OJ1458_B07.103, Adapter protein ATH-55, Oryza sativa

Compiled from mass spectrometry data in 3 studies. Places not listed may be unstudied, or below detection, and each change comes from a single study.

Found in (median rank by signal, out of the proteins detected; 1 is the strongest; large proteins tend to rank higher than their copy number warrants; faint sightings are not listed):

seedling	no. 2300 of 4200 (1 study)
leaf	no. 3600 of 7700 (2 studies, 3100 to 4100)
seed	no. 4000 of 6000 (1 study)